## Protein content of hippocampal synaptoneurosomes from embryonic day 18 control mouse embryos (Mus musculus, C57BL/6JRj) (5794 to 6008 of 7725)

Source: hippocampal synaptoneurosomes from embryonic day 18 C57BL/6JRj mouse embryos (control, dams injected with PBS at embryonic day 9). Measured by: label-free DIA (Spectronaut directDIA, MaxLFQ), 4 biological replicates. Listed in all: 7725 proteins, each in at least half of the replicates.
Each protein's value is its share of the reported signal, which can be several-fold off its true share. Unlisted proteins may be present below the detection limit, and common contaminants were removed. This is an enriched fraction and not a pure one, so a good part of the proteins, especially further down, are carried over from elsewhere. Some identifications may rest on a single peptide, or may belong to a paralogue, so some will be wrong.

Gene,Accession,Share (ppm),Annotated in
B9d2,Q3UK10,6.8,cytoplasm and cytoskeleton
Tysnd1,Q9DBA6,6.8,peroxisome
Macrod1,Q922B1,6.8,nucleus
Mpp1,P70290,6.8,cell membrane and cell projection
Kiaa0513,Q8R0A7,6.8,
Ss18l1,Q8BW22,6.8,nucleus and chromosome
Tnk2,O54967,6.8,cell membrane and nucleus
Syt6,Q9R0N8,6.8,cytoplasmic vesicle and secretory vesicle
Slc45a1,Q8BIV7,6.8,membrane
Sart1,Q9Z315,6.8,nucleus
Necap2,Q9D1J1,6.8,cytoplasmic vesicle and clathrin-coated vesicle membrane
Tada1,Q99LM9,6.8,nucleus
Fundc1,Q9DB70,6.8,mitochondrion
Cdc73,Q8JZM7,6.8,nucleus
Adar,Q99MU3,6.8,cytoplasm and nucleus
Hcn2,O88703,6.8,cell membrane
Adgra1,Q8C4G9,6.7,membrane
Polr1a,O35134,6.7,nucleus and nucleolus
Tmem175,Q9CXY1,6.7,endosome membrane and lysosome
Ppip5k2,Q6ZQB6,6.7,cytoplasm and cytosol
Ptn,P63089,6.7,secreted
Kcnk2,P97438,6.7,cell membrane and cell projection
Ferry3,Q91YN0,6.7,cytoplasm and early endosome
Prkd3,Q8K1Y2,6.7,cytoplasm and membrane
Rnps1,Q99M28,6.7,nucleus and cytoplasm
Gpatch8,A2A6A1,6.7,
Chd6,A3KFM7,6.7,nucleus and nucleoplasm
Prkcd,P28867,6.7,cytoplasm and perinuclear region
Slc35e2a,Q8C811,6.7,membrane
Kdelr3,Q8R1L4,6.7,endoplasmic reticulum and Golgi
Npl,Q9DCJ9,6.7,cytoplasm
Lrrtm2,Q8BGA3,6.7,cell membrane and postsynaptic cell membrane
Ddx52,Q8K301,6.7,nucleus and nucleolus
Icam5,Q60625,6.7,membrane
Lyplal1,Q3UFF7,6.7,cytoplasm and cytosol
Snrk,Q8VDU5,6.7,nucleus
Tnrc6b,Q8BKI2,6.7,cytoplasm and p-body
Chka,O54804,6.7,cytoplasm and cytosol
Mthfd2,P18155,6.6,mitochondrion
Mettl16,Q9CQG2,6.6,nucleus and cytoplasm
Mex3d,Q3UE17,6.6,cytoplasm and nucleus
Tanc1,Q0VGY8,6.6,postsynaptic density
Gclc,P97494,6.6,
Chn1,Q91V57,6.6,
Akt2,Q60823,6.6,cytoplasm and nucleus
Rpa3,Q9CQ71,6.6,nucleus
Map3k2,Q61083,6.6,cytoplasm and nucleus
Mocs1,Q5RKZ7,6.6,
Trmt61a,Q80XC2,6.6,nucleus
Mtnap1,Q6PIX9,6.6,mitochondrion
Timp2,P25785,6.6,secreted
Yif1a,Q91XB7,6.6,endoplasmic reticulum and Golgi
Cpeb3,Q7TN99,6.6,cytoplasm and nucleus
Gls2,Q571F8,6.6,mitochondrion
Thoc6,Q5U4D9,6.6,nucleus
Smoc1,Q8BLY1,6.6,secreted and extracellular space
Anks1b,Q8BIZ1,6.6,cytoplasm and nucleus
Tcp11l2,Q8K1H7,6.6,cytoplasm and cytoskeleton
Malsu1,Q9CWV0,6.6,mitochondrion
Gulp1,Q8K2A1,6.6,cytoplasm
Smg9,Q9DB90,6.6,
Dgcr8,Q9EQM6,6.6,nucleus and nucleolus
Lmbr1,Q9JIT0,6.5,membrane
Sympk,Q80X82,6.5,cytoplasm and cytoskeleton
Ccdc186,Q8C9S4,6.5,
Arhgef17,Q80U35,6.5,
Slc30a6,Q8BJM5,6.5,Golgi
Mid1,O70583,6.5,cytoplasm and cytoskeleton
Chrm3,Q9ERZ3,6.5,cell membrane and postsynaptic cell membrane
Rictor,Q6QI06,6.5,cell membrane and endoplasmic reticulum
Ednrb,P48302,6.5,cell membrane
Rgs3,Q9DC04,6.5,cytoplasm and cell membrane
Pigh,Q5M9N4,6.5,cytoplasm
Asb3,Q9WV72,6.5,cytoplasm
Nip7,Q9CXK8,6.5,nucleus and nucleolus
Rbck1,Q9WUB0,6.5,
Rbbp5,Q8BX09,6.5,nucleus
Dnajc4,Q9D844,6.5,membrane
Ddx56,Q9D0R4,6.5,nucleus and nucleolus
Stxbp2,Q64324,6.5,
Tmem135,Q9CYV5,6.5,mitochondrion and peroxisome
Nup88,Q8CEC0,6.5,nucleus and nuclear pore complex
Maneal,Q6P1J0,6.5,Golgi
Plekhf2,Q91WB4,6.5,early endosome membrane and endoplasmic reticulum
Tmed8,Q3UHI4,6.5,
Cmtm5,Q9D6G9,6.5,membrane
Tmem129,Q8K304,6.5,endoplasmic reticulum
Cdh12,Q5RJH3,6.5,cell membrane
Arrb2,Q91YI4,6.5,cytoplasm and nucleus
Yy1,Q00899,6.4,nucleus and cytoplasm
Prr3,Q811B5,6.4,
Rasgrp2,Q9QUG9,6.4,cytoplasm and cytosol
Tmem169,Q8BG50,6.4,membrane
Osgepl1,Q6PEB4,6.4,mitochondrion
Olfml2b,Q3V1G4,6.4,secreted
Ascc1,Q9D8Z1,6.4,nucleus
Ppil2,Q9D787,6.4,nucleus
Ppp1r2,Q9DCL8,6.4,
Abhd2,Q9QXM0,6.4,cell membrane and cytoplasmic vesicle
Ints10,Q8K2A7,6.4,nucleus
Cuta,Q9CQ89,6.4,
Tmem145,Q8C4U2,6.4,membrane
Ammecr1l,Q8JZZ6,6.4,
Adcy1,O88444,6.4,membrane and cell membrane
Arv1,Q9D0U9,6.4,endoplasmic reticulum
Rcor1,Q8CFE3,6.4,nucleus
Map3k4,O08648,6.4,cytoplasm and perinuclear region
Tmem200a,Q8C817,6.3,membrane
Apoa2,P09813,6.3,secreted
Paox,Q8C0L6,6.3,peroxisome and cytoplasm
Riox2,Q8CD15,6.3,nucleus and nucleolus
Golga1,Q9CW79,6.3,Golgi and cytoplasmic vesicle
Ddx18,Q8K363,6.3,nucleus and nucleolus
Mmgt1,Q8K273,6.3,endoplasmic reticulum and Golgi
Nsmf,Q99NF2,6.3,nucleus and cytoplasm
Actn2,Q9JI91,6.3,cytoplasm and myofibril
Wipf3,P0C7L0,6.3,cytoplasm
Tiam2,Q6ZPF3,6.3,cytoplasm and cell projection
Nt5m,Q8VCE6,6.3,mitochondrion
Cpn2,Q9DBB9,6.3,secreted
Ints4,Q8CIM8,6.3,nucleus and cytoplasm
Gmppa,Q922H4,6.3,cytoplasm
Sema5a,Q62217,6.3,membrane
Gdf10,P97737,6.3,secreted
Kcnd1,Q03719,6.2,cell membrane
Rnaseh2b,Q80ZV0,6.2,nucleus
Btf3,Q64152,6.2,cytoplasm and nucleus
Ca4,Q64444,6.2,cell membrane
Chkb,O55229,6.2,
Lhfpl6,Q8BM86,6.2,membrane
Dpp9,Q8BVG4,6.2,cytoplasm and cytosol
Frmd4b,Q920B0,6.2,cytoplasm and cytoskeleton
Pja1,O55176,6.2,
Ccdc92,Q8VDN4,6.2,cytoplasm and cytoskeleton
Serinc5,Q8BHJ6,6.2,cell membrane
Litaf,Q9JLJ0,6.2,cytoplasm and nucleus
Coa8,Q9CQW7,6.2,mitochondrion
Slc35f2,Q7TML3,6.2,membrane
Cpeb4,Q7TN98,6.2,cytoplasm and cell projection
Hmgn5,Q9JL35,6.2,nucleus
Nfkb1,P25799,6.2,cytoplasm and nucleus
Sult4a1,P63046,6.2,cytoplasm
Stimate,Q3UF25,6.2,endoplasmic reticulum
Prdm8,Q8BZ97,6.2,nucleus
Rnf145,Q5SWK7,6.2,endoplasmic reticulum
Gda,Q9R111,6.2,
Arfgef2,A2A5R2,6.2,cytoplasm and membrane
Tmem17,Q8K0U3,6.2,cell projection and cilium membrane
Zer1,Q80ZJ6,6.2,
Ctxn1,Q8K129,6.2,membrane
Smg7,Q5RJH6,6.1,cytoplasm and nucleus
Entpd4,Q9DBT4,6.1,cytoplasmic vesicle and autophagosome membrane
Fbxo3,Q9DC63,6.1,nucleus
Dipk2a,Q3USZ8,6.1,Golgi and cytoplasmic vesicle
Atrnl1,Q6A051,6.1,cell membrane
Ass1,P16460,6.1,cytoplasm and cytosol
Ctsa,P16675,6.1,lysosome
Pik3r2,O08908,6.1,
Map3k13,Q1HKZ5,6.1,cytoplasm and membrane
Cwc15,Q9JHS9,6.1,nucleus
Fam163a,Q8CAA5,6.1,membrane
Nr2f1,Q60632,6.1,nucleus
Tbc1d30,Q69ZT9,6.1,cell membrane
Larp6,Q8BN59,6.1,cytoplasm and nucleus
Pank2,Q7M753,6.1,cytoplasm and cytosol
Sirt4,Q8R216,6.1,mitochondrion
Oplah,Q8K010,6.1,cytoplasm and cytosol
Cdk14,O35495,6.1,cell membrane and cytoplasm
Vav2,Q60992,6.1,
Prag1,Q571I4,6.1,cytoplasm and nucleus
Cdc37l1,Q9CZP7,6.1,cytoplasm
Zdhhc9,P59268,6.1,endoplasmic reticulum and Golgi
Rnf20,Q5DTM8,6.1,nucleus
Rbm10,Q99KG3,6.1,nucleus
Gca,Q8VC88,6.1,cytoplasm and cytoplasmic granule membrane
Ahi1,Q8K3E5,6.1,cytoplasm and cytoskeleton
Hmg20a,Q9DC33,6.1,nucleus
Ddx41,Q91VN6,6.1,nucleus and cytoplasm
Nacc1,Q7TSZ8,6.1,nucleus and cytoplasm
Bmper,Q8CJ69,6,secreted
Aqp4,P55088,6,cell membrane and basolateral cell membrane
Dtx4,Q6PDK8,6,cytoplasm
Acot6,Q32Q92,6,peroxisome
Caskin2,Q8VHK1,6,cytoplasm
Peds1,Q99LQ7,6,endoplasmic reticulum
Bud31,Q6PGH1,6,nucleus
Retreg1,Q8VE91,6,Golgi and endoplasmic reticulum
Carnmt1,Q80UY1,6,cytoplasm and cytosol
Dcp1b,Q3U564,6,cytoplasm and nucleus
Syap1,Q9D5V6,6,cytoplasm and perinuclear region
Ssna1,Q9JJ94,6,nucleus and cytoplasm
Cyp7b1,Q60991,6,endoplasmic reticulum and microsome membrane
Pwwp3a,Q6DID5,6,nucleus
Tvp23b,Q9D8T4,6,membrane
Pank4,Q80YV4,6,cytoplasm
Ablim2,Q8BL65,6,cytoplasm
Cdk7,Q03147,6,nucleus and cytoplasm
Tulp3,O88413,6,nucleus and cell membrane
Rufy2,Q8R4C2,6,nucleus
Pfkp,Q9WUA3,6,cytoplasm
Q9CRC3,Q9CRC3,6,
Tafa2,Q7TPG7,6,cytoplasm and nucleus
Nbr1,P97432,6,cytoplasm and cytoplasmic vesicle
Cntn4,Q69Z26,6,cell membrane and secreted
Slc2a8,Q9JIF3,6,cell membrane and cytoplasmic vesicle membrane
Carmil3,Q3UFQ8,6,cytoplasm and cell membrane
Xpo4,Q9ESJ0,6,cytoplasm and nucleus
Iqcb1,Q8BP00,6,cytoplasm and cytoskeleton
Enpp2,Q9R1E6,5.9,secreted
Tnrc6a,Q3UHK8,5.9,cytoplasm and p-body
Gpd1,P13707,5.9,cytoplasm
Orai1,Q8BWG9,5.9,cell membrane and basolateral cell membrane
Atox1,O08997,5.9,
TCAIM,Q66JZ4,5.9,mitochondrion
Nelfe,P19426,5.9,nucleus and chromosome